Atlastin GTPase 3 (ATL3) in Canis lupus

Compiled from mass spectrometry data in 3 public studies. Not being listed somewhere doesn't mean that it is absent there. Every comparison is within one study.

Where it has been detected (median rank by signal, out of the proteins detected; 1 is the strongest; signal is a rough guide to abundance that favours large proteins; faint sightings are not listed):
• endothelial colony-forming cells	rank 460 of 7200 (1 study)
• mammary tumor	rank 790 of 2000 (1 study)

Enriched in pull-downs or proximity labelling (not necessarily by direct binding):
• claudin 10b pull-down vs GFP alone — anti-GFP pull-downs from MDCK-C7 cells expressing tagged human claudins or GFP — 3.6-fold (n=4)
• claudin 12 pull-down vs GFP alone — anti-GFP pull-downs from MDCK-C7 cells expressing tagged human claudins or GFP — 2.9-fold (n=4)